**Fibrillin 1 (FBN1), Felis catus [M3WMG2]**

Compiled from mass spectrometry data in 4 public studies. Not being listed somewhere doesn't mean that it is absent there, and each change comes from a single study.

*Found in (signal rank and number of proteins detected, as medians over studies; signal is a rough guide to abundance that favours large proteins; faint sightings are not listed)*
- heart	no. 130 of 530 (1 study)
- connective tissue	no. 330 of 1800 (1 study)
- adipose tissue	no. 190 of 350 (1 study)
- renal medulla	no. 1100 of 2400 (1 study)
- skeletal muscle	no. 1400 of 2100 (1 study)

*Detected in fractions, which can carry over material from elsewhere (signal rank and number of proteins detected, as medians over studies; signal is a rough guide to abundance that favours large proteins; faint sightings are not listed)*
- kidney, amyloid fibril extract	no. 10 of 390 (1 study)